# Gallus gallus TDP1 (Tyrosyl-DNA phosphodiesterase 1)

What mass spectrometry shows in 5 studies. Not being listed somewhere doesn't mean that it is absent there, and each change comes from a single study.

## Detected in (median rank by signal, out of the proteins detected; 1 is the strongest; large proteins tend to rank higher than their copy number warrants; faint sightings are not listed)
midbrain; rank 1900 of 5800 (1 study)
chondrogenic micromass culture; rank 2100 of 5900 (1 study)
brain; rank 2400 of 6300 (1 study)
bursa of Fabricius (Gallus gallus with Reticuloendotheliosis virus); rank 3200 of 5600 (1 study)

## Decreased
chondrogenic micromass cultures from chicken embryonic limb bud chondroprogenitor cells | day 15 vs day 1 of chondrogenic culture | 1.8× (n=3)

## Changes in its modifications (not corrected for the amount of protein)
S92+S93+S94 phosphorylation (F1NSQ5): chicken embryos (blastoderm) | diapause (cold storage at 16 °C for about a week) vs fresh | 1.4× higher (n=3)